**CDKN2C Cyclin dependent kinase inhibitor 2C in Equus caballus [F6SQE6]**

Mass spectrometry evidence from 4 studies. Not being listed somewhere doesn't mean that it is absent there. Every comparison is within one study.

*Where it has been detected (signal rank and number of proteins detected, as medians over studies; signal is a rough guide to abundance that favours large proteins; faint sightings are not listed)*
* superficial digital flexor tendon [no. 1500 of 4600 (1 study)]
* common digital extensor tendon [no. 1600 of 3800 (1 study)]
* left atrium [no. 1500 of 3100 (3 studies, 1300 to 3000)]
* deep digital flexor tendon [no. 1800 of 3900 (1 study)]
* right atrium [no. 2100 of 3900 (2 studies, 1400 to 2800)]
* left ventricle [no. 2200 of 3600 (2 studies, 1500 to 3000)]
* right ventricle [no. 2900 of 4600 (1 study)]